**Protein abundance in wild-type Pseudomonas aeruginosa PA14 cultures (rows 1–289 of 2606)**

Whole-cell lysates of the opportunistic pathogen Pseudomonas aeruginosa strain PA14 were analysed by label-free mass spectrometry. These wild-type cultures serve as the reference in a study of MiaA, the enzyme that adds an isopentenyl group to adenosine 37 in tRNAs that read codons beginning with U.

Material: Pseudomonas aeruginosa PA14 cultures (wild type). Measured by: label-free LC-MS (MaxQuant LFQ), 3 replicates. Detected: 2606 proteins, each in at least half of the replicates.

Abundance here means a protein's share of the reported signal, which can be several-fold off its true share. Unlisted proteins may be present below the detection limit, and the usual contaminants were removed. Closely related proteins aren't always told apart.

PA14_41210: 22000 ppm; tuf1 (Elongation factor Tu): 13000 ppm; groEL (Chaperonin GroEL): 11000 ppm; PA14_01620: 11000 ppm; PA14_08820: 10000 ppm; PA14_23330: 8100 ppm; rplL (Large ribosomal subunit protein bL12): 7100 ppm; groES (Co-chaperonin GroES): 7000 ppm; rplP (Large ribosomal subunit protein uL16): 6100 ppm; PA14_58730: 5900 ppm; PA14_15610 (Protein CR006 P-loop domain-containing protein): 5800 ppm; PA14_05960: 5700 ppm; rpmB (Large ribosomal subunit protein bL28): 5300 ppm; atpA (ATP synthase subunit alpha): 5200 ppm; rpsS (Small ribosomal subunit protein uS19): 4900 ppm; PA14_43850: 4900 ppm; PA14_60950: 4900 ppm; rpsJ (Small ribosomal subunit protein uS10): 4900 ppm; rplY (Large ribosomal subunit protein bL25): 4900 ppm; rpsC (Small ribosomal subunit protein uS3): 4700 ppm; icd (Isocitrate dehydrogenase [NADP]): 4500 ppm; rpsD (Small ribosomal subunit protein uS4): 4400 ppm; efp (Elongation factor P): 4300 ppm; rpsN (Small ribosomal subunit protein uS14): 4100 ppm; rpoC (DNA-directed RNA polymerase subunit beta'): 4100 ppm.
PA14_44000: 3900 ppm; PA14_44010: 3800 ppm; tsf (Elongation factor Ts): 3700 ppm; rpsE (Small ribosomal subunit protein uS5): 3600 ppm; rplC (Large ribosomal subunit protein uL3): 3500 ppm; PA14_62690 (Osmotically-inducible protein Y): 3500 ppm; dnaK (Chaperone protein DnaK): 3400 ppm; atpD (ATP synthase subunit beta): 3400 ppm; rplA (Large ribosomal subunit protein uL1): 3200 ppm; PA14_56070: 3200 ppm; rpsG (Small ribosomal subunit protein uS7): 3100 ppm; rpoA (DNA-directed RNA polymerase subunit alpha): 3100 ppm; PA14_50740 (Glycine zipper 2TM domain-containing protein): 3000 ppm; PA14_53000 (Putative pterin-4-alpha-carbinolamine dehydratase): 3000 ppm; rplI (Large ribosomal subunit protein bL9): 3000 ppm; PA14_11270: 2900 ppm; pnp (Polyribonucleotide nucleotidyltransferase): 2800 ppm; sucC (Succinate--CoA ligase [ADP-forming] subunit beta): 2800 ppm; PA14_51710: 2700 ppm; PA14_43940: 2600 ppm; PA14_21220 (UspA domain-containing protein): 2600 ppm; ahpC (Alkyl hydroperoxide reductase C): 2600 ppm; PA14_66290: 2600 ppm; PA14_70480 (Putative endoribonuclease L-PSP): 2600 ppm; PA14_64110: 2600 ppm.
rplD (Large ribosomal subunit protein uL4): 2500 ppm; PA14_56780: 2500 ppm; ahcY (Adenosylhomocysteinase): 2500 ppm; PA14_43970: 2500 ppm; rplN (Large ribosomal subunit protein uL14): 2400 ppm; PA14_51410: 2400 ppm; PA14_51830 (Probable dna-binding stress protein): 2400 ppm; PA14_10040 (Amidase family protein): 2400 ppm; pgk (Phosphoglycerate kinase): 2400 ppm; PA14_44290: 2400 ppm; rpsI (Small ribosomal subunit protein uS9): 2400 ppm; rplE (Large ribosomal subunit protein uL5): 2300 ppm; rpsB (Small ribosomal subunit protein uS2): 2300 ppm; rplJ (Large ribosomal subunit protein uL10): 2300 ppm; eno (Enolase): 2300 ppm; rpoB (DNA-directed RNA polymerase subunit beta): 2300 ppm; ndk (Nucleoside diphosphate kinase): 2300 ppm; PA14_18690: 2300 ppm; PA14_50290: 2200 ppm; PA14_62770: 2200 ppm; PA14_41470: 2200 ppm; gap2 (Glyceraldehyde-3-phosphate dehydrogenase-like protein): 2200 ppm; PA14_51430: 2100 ppm; PA14_60800: 2100 ppm; rplS (Large ribosomal subunit protein bL19): 2100 ppm.
purA (Adenylosuccinate synthetase): 2100 ppm; PA14_22020: 2100 ppm; rplB (Large ribosomal subunit protein uL2): 2100 ppm; PA14_11690: 2100 ppm; PA14_07230: 2100 ppm; rpsL (Small ribosomal subunit protein uS12): 2000 ppm; tig (Trigger factor): 2000 ppm; pyrG (CTP synthase): 2000 ppm; rpsM (Small ribosomal subunit protein uS13): 2000 ppm; PA14_57540 (Putative cytochrome c1): 1900 ppm; rplF (Large ribosomal subunit protein uL6): 1900 ppm; PA14_68400: 1900 ppm; PA14_03450: 1900 ppm; PA14_09400: 1900 ppm; guaA (GMP synthase [glutamine-hydrolyzing]): 1800 ppm; PA14_56240: 1800 ppm; rpsQ (Small ribosomal subunit protein uS17): 1800 ppm; PA14_29590 (Putative transcriptional regulator): 1800 ppm; PA14_57050 (2,3-dihydroxy-2,3-dihydro-p-cumate dehydrogenase): 1800 ppm; rplU (Large ribosomal subunit protein bL21): 1800 ppm; PA14_24445: 1700 ppm; PA14_11810 (Putative aldehyde dehydrogenase): 1700 ppm; PA14_30180: 1700 ppm; PA14_05510 (UPF0312 protein PA14_05510): 1700 ppm; ribH (6,7-dimethyl-8-ribityllumazine synthase): 1700 ppm.
PA14_67975 (Putative outer membrane biogenesis protein): 1700 ppm; rpsR (Small ribosomal subunit protein bS18): 1700 ppm; ilvC (Ketol-acid reductoisomerase (NADP(+))): 1700 ppm; csy3 (CRISPR-associated protein Csy3): 1600 ppm; opgG (Glucans biosynthesis protein G): 1600 ppm; PA14_16630 (Putative outer membrane protein, OmpA): 1600 ppm; PA14_07520: 1600 ppm; rpsH (Small ribosomal subunit protein uS8): 1600 ppm; PA14_69260: 1600 ppm; PA14_60190: 1600 ppm; PA14_66310: 1600 ppm; PA14_25860: 1600 ppm; PA14_52720: 1600 ppm; dsbA (Thiol:disulfide interchange protein DsbA): 1500 ppm; PA14_22980: 1500 ppm; PA14_56590 (Putative universal stress protein): 1500 ppm; PA14_69200: 1500 ppm; PA14_09440: 1500 ppm; rpsU (Small ribosomal subunit protein bS21): 1500 ppm; rpmE (Large ribosomal subunit protein bL31): 1500 ppm; PA14_22910: 1500 ppm; PA14_44060: 1500 ppm; frr (Ribosome-recycling factor): 1400 ppm; PA14_68330: 1400 ppm; PA14_66680: 1400 ppm.
accA (Acetyl-coenzyme A carboxylase carboxyl transferase subunit alpha): 1400 ppm; PA14_35490: 1400 ppm; PA14_44030: 1400 ppm; PA14_35530: 1400 ppm; rplW (Large ribosomal subunit protein uL23): 1400 ppm; PA14_46970: 1400 ppm; PA14_51290: 1400 ppm; rplR (Large ribosomal subunit protein uL18): 1400 ppm; infB (Translation initiation factor IF-2): 1400 ppm; rplK (Large ribosomal subunit protein uL11): 1400 ppm; glcB (Malate synthase G): 1300 ppm; rplM (Large ribosomal subunit protein uL13): 1300 ppm; PA14_54390: 1300 ppm; rhlB (ATP-dependent RNA helicase RhlB): 1300 ppm; PA14_64480: 1300 ppm; rplQ (Large ribosomal subunit protein bL17): 1300 ppm; PA14_64100: 1300 ppm; PA14_71640 (Putative transcriptional regulator, LysR family): 1300 ppm; PA14_25660: 1300 ppm; PA14_12100: 1300 ppm; PA14_70180: 1300 ppm; PA14_44380: 1300 ppm; PA14_57210: 1300 ppm; PA14_67600: 1200 ppm; PA14_68350: 1200 ppm.
rpsK (Small ribosomal subunit protein uS11): 1200 ppm; PA14_69630: 1200 ppm; PA14_30050: 1200 ppm; PA14_56300: 1200 ppm; PA14_69810: 1200 ppm; PA14_25690: 1200 ppm; PA14_38350: 1200 ppm; PA14_00020: 1200 ppm; PA14_44070: 1200 ppm; PA14_08710: 1200 ppm; PA14_23370: 1200 ppm; PA14_14610: 1200 ppm; PA14_23420 (Putative zinc-binding dehydrogenase): 1200 ppm; glmU (Bifunctional protein GlmU): 1200 ppm; PA14_07680: 1200 ppm; PA14_04110: 1200 ppm; metK (S-adenosylmethionine synthase): 1200 ppm; PA14_62910: 1200 ppm; PA14_21820 (Peptidyl-prolyl cis-trans isomerase): 1200 ppm; PA14_41220: 1200 ppm; PA14_31530 (Putative acyl-CoA thiolase): 1200 ppm; PA14_54170: 1100 ppm; PA14_60230: 1100 ppm; PA14_41190: 1100 ppm; rpsP (Small ribosomal subunit protein bS16): 1100 ppm.
PA14_53010: 1100 ppm; rplX (Large ribosomal subunit protein uL24): 1100 ppm; PA14_23260: 1100 ppm; PA14_55960: 1100 ppm; PA14_65000: 1100 ppm; rplO (Large ribosomal subunit protein uL15): 1100 ppm; PA14_51260 (Putative lipoprotein): 1100 ppm; der (GTPase Der): 1100 ppm; PA14_54640 (Probable enoyl-CoA hydratase/isomerase): 1100 ppm; PA14_51170: 1100 ppm; PA14_25650: 1100 ppm; PA14_72260 (Putative acetyltransferase): 1100 ppm; PA14_71440: 1100 ppm; adk (Adenylate kinase): 1100 ppm; aspS (Aspartate--tRNA(Asp/Asn) ligase): 1100 ppm; betB (Betaine aldehyde dehydrogenase): 1000 ppm; PA14_62900: 1000 ppm; PA14_18650: 1000 ppm; PA14_28710: 1000 ppm; grpE (Protein GrpE): 1000 ppm; proS (Proline--tRNA ligase): 1000 ppm; PA14_34460 (Putative alkylhydroperoxidase): 1000 ppm; gatB (Aspartyl/glutamyl-tRNA(Asn/Gln) amidotransferase subunit B): 1000 ppm; PA14_51390: 1000 ppm; PA14_58150: 1000 ppm.
PA14_10540: 1000 ppm; lpxC (UDP-3-O-acyl-N-acetylglucosamine deacetylase): 1000 ppm; PA14_28660: 1000 ppm; PA14_25880: 1000 ppm; PA14_23380: 990 ppm; rpsO (Small ribosomal subunit protein uS15): 990 ppm; PA14_46290 (Putative transcriptional regulator, TetR family): 980 ppm; PA14_72660 (Putative amidase): 980 ppm; PA14_29940: 970 ppm; PA14_24020: 970 ppm; PA14_61860: 970 ppm; PA14_25560: 970 ppm; algC (Phosphomannomutase/phosphoglucomutase): 970 ppm; PA14_36310: 960 ppm; PA14_41970 (Macro domain-containing protein): 960 ppm; PA14_61820: 960 ppm; PA14_09150: 950 ppm; PA14_70140: 950 ppm; PA14_51270: 950 ppm; eco (Ecotin): 940 ppm; atpH (ATP synthase subunit delta): 940 ppm; PA14_38480: 930 ppm; lipA (Lipoyl synthase): 930 ppm; ileS (Isoleucine--tRNA ligase): 930 ppm; PA14_69370: 920 ppm.
PA14_67560: 920 ppm; PA14_23010: 920 ppm; PA14_32520 (Luciferase-like monooxygenase): 920 ppm; PA14_71720: 910 ppm; recA (Protein RecA): 910 ppm; PA14_30230: 910 ppm; PA14_39890: 910 ppm; PA14_56830: 910 ppm; PA14_68340: 910 ppm; PA14_66875: 910 ppm; PA14_15310: 910 ppm; PA14_05560: 910 ppm; PA14_66170 (Putative carbamoyltransferase): 900 ppm; glnS (Glutamine--tRNA ligase): 900 ppm; PA14_61390 (Putative lipoprotein): 890 ppm; PA14_00050: 890 ppm; metG (Methionine--tRNA ligase): 890 ppm; PA14_00820 (Glycine zipper domain-containing protein): 880 ppm; gmhA (Phosphoheptose isomerase): 880 ppm; PA14_23800: 880 ppm; PA14_01730 (ADP/GDP-polyphosphate phosphotransferase): 880 ppm; rplT (Large ribosomal subunit protein bL20): 870 ppm; PA14_29800 (Putative chemotaxis transducer): 870 ppm; PA14_14900 (Ancillary SecYEG translocon subunit): 860 ppm; rpmA (Large ribosomal subunit protein bL27): 860 ppm.
PA14_46910: 860 ppm; PA14_20140: 860 ppm; dppA3 (Di/tripeptide-binding protein 3): 860 ppm; lysS (Lysine--tRNA ligase): 850 ppm; dapB (4-hydroxy-tetrahydrodipicolinate reductase): 850 ppm; PA14_69000: 850 ppm; mscL (Large-conductance mechanosensitive channel): 840 ppm; PA14_60850: 840 ppm; PA14_44020: 840 ppm; PA14_21880: 840 ppm; PA14_31810: 840 ppm; PA14_38640: 830 ppm; dctA2 (C4-dicarboxylate transport protein 2): 830 ppm; PA14_60700: 820 ppm; PA14_47120 (Carboxypeptidase regulatory-like domain-containing protein): 820 ppm; PA14_61770: 820 ppm; PA14_65280: 820 ppm; glmM (Phosphoglucosamine mutase): 820 ppm; gltX (Glutamate--tRNA ligase): 820 ppm; clpX (ATP-dependent Clp protease ATP-binding subunit ClpX): 810 ppm; PA14_49470: 810 ppm; PA14_16090: 810 ppm; pepA (Probable cytosol aminopeptidase): 810 ppm; PA14_03800: 810 ppm; PA14_49460: 800 ppm.
PA14_58330 (DUF541 domain-containing protein): 800 ppm; spuD (Putrescine-binding periplasmic protein SpuD): 800 ppm; PA14_03430: 800 ppm; PA14_49410 (Probable cold-shock protein): 790 ppm; PA14_62120: 790 ppm; purM (Phosphoribosylformylglycinamidine cyclo-ligase): 790 ppm; PA14_25110: 780 ppm; phzB2 (Phenazine biosynthesis protein PhzB 2): 780 ppm; PA14_57275: 780 ppm; PA14_14440: 780 ppm; PA14_07130: 780 ppm; PA14_46950: 780 ppm; PA14_57190: 780 ppm; PA14_73170: 780 ppm.

Elongation factors Tu, Ts and P, the GroEL–GroES chaperonin, DnaK and many ribosomal proteins rank near the top, as expected for actively growing bacteria. ATP synthase subunits and the TCA-cycle enzymes isocitrate dehydrogenase and succinyl-CoA synthetase are also among the most abundant proteins. Many abundant proteins are listed only by their PA14 locus tag because they lack an annotated name.